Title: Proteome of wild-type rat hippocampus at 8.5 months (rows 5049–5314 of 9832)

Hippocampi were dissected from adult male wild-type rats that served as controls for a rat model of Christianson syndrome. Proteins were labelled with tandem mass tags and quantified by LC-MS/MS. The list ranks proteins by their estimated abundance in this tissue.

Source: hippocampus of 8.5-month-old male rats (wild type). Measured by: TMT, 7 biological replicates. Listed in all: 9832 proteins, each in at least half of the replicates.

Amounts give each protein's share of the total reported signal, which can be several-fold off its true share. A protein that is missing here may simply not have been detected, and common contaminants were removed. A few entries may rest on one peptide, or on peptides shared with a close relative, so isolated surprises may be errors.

• Chrm3 Muscarinic acetylcholine receptor M3	20 ppm
• Ankrd49 Ankrd49 protein	20 ppm
• Traf7 E3 ubiquitin-protein ligase TRAF7	20 ppm
• Arl5a ADP-ribosylation factor-like protein 5A	20 ppm
• Commd4 COMM domain containing 4	20 ppm
• Zhx1 Zinc fingers and homeoboxes protein 1	20 ppm
• Mx2 Interferon-induced GTP-binding protein Mx2	20 ppm
• Rps6kb1 Ribosomal protein S6 kinase beta-1	20 ppm
• Mars2 Methionine--tRNA ligase, mitochondrial	20 ppm
• Cxcl12 Stromal cell-derived factor 1	20 ppm
• Fastkd2 FAST kinase domain-containing protein 2, mitochondrial	20 ppm
• Ubqln4 Ubiquilin-4	20 ppm
• Spag7 Sperm-associated antigen 7	20 ppm
• Ranbp10 RAN binding protein 10	20 ppm
• Mprip Myosin phosphatase Rho-interacting protein	20 ppm
• Atp4b Potassium-transporting ATPase subunit beta	19 ppm
• Rab26 Ras-related protein Rab-26	19 ppm
• Acvr1 Activin receptor type-1	19 ppm
• Lamtor5 Ragulator complex protein LAMTOR5	19 ppm
• Phf20l1 PHD finger protein 20-like protein 1	19 ppm
• Dennd4a DENN domain containing 4A	19 ppm
• Pdcd2l Programmed cell death 2-like	19 ppm
• Haus5 HAUS augmin-like complex, subunit 5	19 ppm
• Serinc3 Serine incorporator 3	19 ppm
• Elapor1 Endosome-lysosome associated apoptosis and autophagy regulator 1	19 ppm
• Ssu72 RNA polymerase II subunit A C-terminal domain phosphatase SSU72	19 ppm
• Triap1 TP53 regulated inhibitor of apoptosis 1	19 ppm
• RGD1559441	19 ppm
• Unc119b Malectin	19 ppm
• Paxbp1 PAX3 and PAX7 binding protein 1	19 ppm
• Col12a1 Collagen type XII alpha 1 chain	19 ppm
• Tmem120a Transmembrane protein 120A	19 ppm
• Atf2 Cyclic AMP-dependent transcription factor ATF-2	19 ppm
• Mob1b MOB kinase activator 1B	19 ppm
• Bdnf Brain-derived neurotrophic factor	19 ppm
• Slc25a29 Mitochondrial basic amino acids transporter	19 ppm
• Fbxo10 F-box only protein 10	19 ppm
• C9h2orf88 Small membrane A-kinase anchor protein	19 ppm
• Ift81 Intraflagellar transport protein 81 homolog	19 ppm
• Nxn Nucleoredoxin	19 ppm
• Psmb9 Proteasome subunit beta	19 ppm
• Neto1 Neuropilin and tolloid-like protein 1	19 ppm
• Tspan6 Tetraspanin 6	19 ppm
• Arhgap6	19 ppm
• Ppp1r18 RGD1309543 protein	19 ppm
• Nop16 Nucleolar protein 16	19 ppm
• Npdc1 Neural proliferation, differentiation and control, 1	19 ppm
• Fchsd2 F-BAR and double SH3 domains protein 2	19 ppm
• Rbm27 RNA binding motif protein 27	19 ppm
• Shd	19 ppm
• Htr1a 5-hydroxytryptamine receptor 1A	19 ppm
• Gpr162 G protein-coupled receptor 162	19 ppm
• Tcf25 Transcription factor 25	19 ppm
• Ncoa1 Nuclear receptor coactivator	19 ppm
• Mrtfa Myocardin related transcription factor A	19 ppm
• Tor1a Torsin-1A	19 ppm
• Mpped2 Metallophosphoesterase MPPED2	19 ppm
• Mapkap1 Target of rapamycin complex 2 subunit MAPKAP1	19 ppm
• Ccdc186 Coiled-coil domain containing 186	19 ppm
• Cpeb4 Cytoplasmic polyadenylation element binding protein 4	19 ppm
• Fmn1 Formin 1	19 ppm
• Nacc1 Nucleus accumbens-associated protein 1	19 ppm
• Pllp Plasmolipin	19 ppm
• Map3k10 Mitogen-activated protein kinase kinase kinase 10	19 ppm
• Tle1 TLE family member 1, transcriptional corepressor	19 ppm
• Frmd5 FERM domain containing 5	19 ppm
• Polg DNA polymerase subunit gamma-1	19 ppm
• Mta3 Metastasis associated 1 family, member 3	19 ppm
• Hexim1 Protein HEXIM1	19 ppm
• Fdx1	19 ppm
• Ttc38 Tetratricopeptide repeat protein 38	19 ppm
• Lgi2	19 ppm
• Col4a1 Collagen type IV alpha 1 chain	19 ppm
• Spcs3 Signal peptidase complex subunit 3	19 ppm
• Psmg2	19 ppm
• Pcdhac2 Cadherin-related neuronal receptor c2	19 ppm
• Chat	19 ppm
• Josd2 Josephin-2	19 ppm
• Eloa Elongin-A	19 ppm
• Cnpy4 Canopy 4 homolog (Zebrafish)	19 ppm
• Rps6ka3 Ribosomal protein S6 kinase	19 ppm
• Dpf2 Double PHD fingers 2	19 ppm
• Mrpl10	19 ppm
• Szrd1 SUZ RNA-binding domain-containing	19 ppm
• Spats2 Spermatogenesis associated, serine-rich 2	19 ppm
• Tsc22d4 TSC22 domain family protein 4	19 ppm
• Lrrc73 Leucine-rich repeat-containing protein 73	19 ppm
• Sez6 Seizure related 6 homolog	19 ppm
• Vwa5b2 von Willebrand factor A domain containing 5B2	19 ppm
• Steap3 STEAP3 metalloreductase	19 ppm
• Yipf5 Ac2-256	19 ppm
• Cck Cholecystokinin	19 ppm
• Nxf1 Nuclear RNA export factor 1	19 ppm
• Vash1 Vasohibin 1	19 ppm
• Nat10 RNA cytidine acetyltransferase	19 ppm
• Enpp2 Autotaxin	19 ppm
• Csnk1e non-specific serine/threonine protein kinase	19 ppm
• Zswim8 Zinc finger, SWIM-type containing 8	19 ppm
• Megf10 Multiple epidermal growth factor-like domains protein 10	19 ppm
• Sc5d Lathosterol oxidase	18 ppm
• H1f10 H1.10 linker histone	18 ppm
• Fbxo31 F-box only protein 31	18 ppm
• B3gat3 Galactosylgalactosylxylosylprotein 3-beta-glucuronosyltransferase	18 ppm
• Mxra8 Matrix remodeling-associated protein 8	18 ppm
• Erich3 Glutamate-rich 3	18 ppm
• Lrp8 LDL receptor related protein 8	18 ppm
• Kcnj4 Inward rectifier potassium channel 4	18 ppm
• Nudt4 Diphosphoinositol polyphosphate phosphohydrolase 2	18 ppm
• Glipr2 GLI pathogenesis-related 2	18 ppm
• Pald1 Paladin	18 ppm
• Ube2q2l	18 ppm
• Tigd2 Tigger transposable element derived 2	18 ppm
• Vezt Vezatin	18 ppm
• Bid BH3-interacting domain death agonist	18 ppm
• Lamb1 Laminin subunit beta-1	18 ppm
• Unk Unk zinc finger	18 ppm
• Grik5 Glutamate receptor ionotropic, kainate 5	18 ppm
• Star Steroidogenic acute regulatory protein, mitochondrial	18 ppm
• Rnf34 E3 ubiquitin-protein ligase RNF34	18 ppm
• Cog1	18 ppm
• Tubb1 Tubulin beta chain	18 ppm
• Ggh Gamma-glutamyl hydrolase	18 ppm
• Eif4e2	18 ppm
• LOC100911027	18 ppm
• Sptlc1 Serine palmitoyltransferase 1	18 ppm
• Atat1 Alpha-tubulin N-acetyltransferase 1	18 ppm
• Prpf39 Pre-mRNA-processing factor 39	18 ppm
• Plppr3 Phospholipid phosphatase-related protein type 3	18 ppm
• Frem1 Fras1 related extracellular matrix 1	18 ppm
• Abca3 Phospholipid-transporting ATPase ABCA3	18 ppm
• Anapc5 Anaphase-promoting complex subunit 5	18 ppm
• Pip4p2 Type 2 phosphatidylinositol 4,5-bisphosphate 4-phosphatase	18 ppm
• Mtus1 Microtubule-associated tumor suppressor 1 homolog	18 ppm
• Erich5 Glutamate-rich 5	18 ppm
• Ccdc30 Coiled-coil domain containing 30	18 ppm
• Scaf4 SR-related and CTD-associated factor 4	18 ppm
• Cpsf3 Cleavage and polyadenylation specific factor 3	18 ppm
• Lmbrd1 Lysosomal cobalamin transport escort protein LMBD1	18 ppm
• Nol6 Nucleolar protein 6	18 ppm
• Ppp2r2b Serine/threonine-protein phosphatase 2A 55 kDa regulatory subunit B beta isoform	18 ppm
• Ryr1 Ryanodine receptor 1	18 ppm
• Zc3h4 Zinc finger CCCH-type containing 4	18 ppm
• Lyrm9 LYR motif-containing protein 9	18 ppm
• Gtf2f1 General transcription factor IIF subunit 1	18 ppm
• Fxyd6 FXYD domain-containing ion transport regulator 6	18 ppm
• Wdr43 WD repeat-containing protein 43	18 ppm
• Myo5b Myosin Vb	18 ppm
• Cobll1 Cordon-bleu WH2 repeat protein-like 1	18 ppm
• Gtf2a2 Transcription initiation factor IIA subunit 2	18 ppm
• Ppp2r5c	18 ppm
• Sidt1 SID1 transmembrane family member 1	18 ppm
• Fut8 Alpha-(1,6)-fucosyltransferase	18 ppm
• Zbtb18 Zinc finger and BTB domain containing 18	18 ppm
• Rer1 Protein RER1	18 ppm
• Fbxo45 F-box/SPRY domain-containing protein 1	18 ppm
• Cx3cl1	18 ppm
• LOC103694210	18 ppm
• Tmem163 Transmembrane protein 163	18 ppm
• Pxk PX domain-containing protein kinase-like protein	18 ppm
• Nectin3 Nectin cell adhesion molecule 3	18 ppm
• Myo18b Myosin XVIIIb	18 ppm
• Mbtd1 Mbt domain containing 1	18 ppm
• Efnb3 Ephrin-B3	18 ppm
• Kank1 KN motif and ankyrin repeat domains 1	18 ppm
• Map4 Microtubule-associated protein 4	18 ppm
• Eri2 ERI1 exoribonuclease 2	18 ppm
• Ndufaf8	18 ppm
• Sema5a Semaphorin-5A	18 ppm
• Cpeb3 Cytoplasmic polyadenylation element binding protein 3	18 ppm
• Mapkapk2	18 ppm
• Lsp1 Lymphocyte specific 1, isoform CRA_a	18 ppm
• Sec24d SEC24 homolog D, COPII coat complex component	18 ppm
• Rsl1d1l1	18 ppm
• Ptgfrn Prostaglandin F2 receptor inhibitor	18 ppm
• Fdx2 Ferredoxin-2, mitochondrial	18 ppm
• Ubp1 Upstream binding protein 1	18 ppm
• Mapk14 Mitogen-activated protein kinase 14	18 ppm
• Prpf38a Pre-mRNA-splicing factor 38B	18 ppm
• Mob3b MOB kinase activator 3B	18 ppm
• Lpcat3 Lysophospholipid acyltransferase 5	18 ppm
• Spats2l Spermatogenesis associated, serine-rich 2-like	18 ppm
• Flrt3 Leucine-rich repeat transmembrane protein FLRT3	18 ppm
• Safb2 Scaffold attachment factor B2	17 ppm
• Slc7a1 Cationic amino acid transporter-1	17 ppm
• Yif1b Protein YIF1B	17 ppm
• Sf3b5 Splicing factor 3B subunit 5	17 ppm
• Caps2 Calcyphosine 2	17 ppm
• Ankrd40 Ankyrin repeat domain 40	17 ppm
• Wdr35 WD repeat-containing protein 35	17 ppm
• Scn7a Sodium channel protein type 7 subunit alpha	17 ppm
• Papola Poly(A) polymerase	17 ppm
• Nfix Nuclear factor 1	17 ppm
• Ctnnbip1 Beta-catenin-interacting protein 1	17 ppm
• Prag1 Inactive tyrosine-protein kinase PRAG1	17 ppm
• Hist2h3c2	17 ppm
• Stmn4 Stathmin-4	17 ppm
• Aspg 60 kDa lysophospholipase	17 ppm
• Lsg1 Large subunit GTPase 1 homolog	17 ppm
• Actl6a Actin-like protein 6A	17 ppm
• Kank2 KN motif and ankyrin repeat domain-containing protein 2	17 ppm
• Gpx3	17 ppm
• Unc5d Netrin receptor UNC5	17 ppm
• Rnf150 RING finger protein 150	17 ppm
• Cfap298 Cilia- and flagella-associated protein 298	17 ppm
• Tmem53 Transmembrane protein 53	17 ppm
• Terf2 Telomeric repeat-binding factor	17 ppm
• Kdsr	17 ppm
• Ctsf Cathepsin F	17 ppm
• Fam210b	17 ppm
• Mkrn2 E3 ubiquitin-protein ligase makorin-2	17 ppm
• Ube2f NEDD8-conjugating enzyme UBE2F	17 ppm
• Hoga1 4-hydroxy-2-oxoglutarate aldolase, mitochondrial	17 ppm
• Tomm40l Mitochondrial import receptor subunit TOM40B	17 ppm
• Csf1r receptor protein-tyrosine kinase	17 ppm
• Rab28 Ras-related protein Rab-28	17 ppm
• Mrc2 C-type mannose receptor 2	17 ppm
• Dnaaf10 Dynein axonemal assembly factor 10	17 ppm
• Tcf4 Transcription factor 4	17 ppm
• Cand2 Cullin-associated and neddylation-dissociated 2 (putative)	17 ppm
• Sh3bp1 SH3 domain-binding protein 1	17 ppm
• Slc24a4 Slc24a4 protein	17 ppm
• Cwf19l1 CWF19-like protein 1	17 ppm
• Clmp CXADR-like membrane protein	17 ppm
• Ctc1 CST complex subunit CTC1	17 ppm
• Ednrb Endothelin receptor type B	17 ppm
• Sulf2	17 ppm
• Ostm1 Osteoclastogenesis associated transmembrane protein 1	17 ppm
• Ccdc9 Coiled-coil domain containing 9	17 ppm
• Cptp Ceramide-1-phosphate transfer protein	17 ppm
• Il1rap Interleukin-1 receptor accessory protein	17 ppm
• Rln3 Relaxin-3	17 ppm
• Atpaf2 ATP synthase mitochondrial F1 complex assembly factor 2	17 ppm
• Nr2c2 Nuclear receptor subfamily 2, group C, member 2	17 ppm
• Ece1	17 ppm
• Ly6e	17 ppm
• Col18a1 Collagen type XVIII alpha 1 chain	17 ppm
• Hm13	17 ppm
• Bcl7a B-cell CLL/lymphoma 7 protein family member A	17 ppm
• Spock3 SPARC/osteonectin, cwcv and kazal like domains proteoglycan 3	17 ppm
• Ctr9 RNA polymerase-associated protein CTR9 homolog	17 ppm
• Tle5 TLE family member 5	17 ppm
• Tmem14c Transmembrane protein 14C	17 ppm
• Shf Src homology 2 domain containing F	17 ppm
• Fam172a	17 ppm
• Galnt1 Polypeptide N-acetylgalactosaminyltransferase 1	17 ppm
• Capn7 Calpain-7	17 ppm
• Pkn2 Serine/threonine-protein kinase N2	17 ppm
• Pigu GPI-anchor transamidase component PIGU	17 ppm
• Slc2a5 Solute carrier family 2, facilitated glucose transporter member 5	17 ppm
• Abhd17c Alpha/beta hydrolase domain-containing protein 17C	17 ppm
• Sike1 Suppressor of IKBKE 1	17 ppm
• Frmd8 FERM domain-containing protein 8	17 ppm
• Rasgrp2 RAS guanyl releasing protein 2	17 ppm
• Rbm5 RNA-binding protein 5	17 ppm
• Rpe Ribulose-phosphate 3-epimerase	17 ppm
• Ca3 Carbonic anhydrase 3	17 ppm
• Ppm1k Protein phosphatase Mn(2+)-dependent 1K	17 ppm
• Nosip Nitric oxide synthase-interacting protein	17 ppm
• P4ha1 Prolyl 4-hydroxylase subunit alpha-1	17 ppm
• Mettl26 Methyltransferase-like 26	17 ppm
• Pex11b Peroxisomal biogenesis factor 11 beta	17 ppm
• Lgi4 Leucine-rich repeat LGI family, member 4	17 ppm
• Rab37 small monomeric GTPase	17 ppm
• S100a3 Protein S100-A3	17 ppm
• Dapk3 Death-associated protein kinase 3	17 ppm
• Itih1 Inter-alpha-trypsin inhibitor heavy chain H1	17 ppm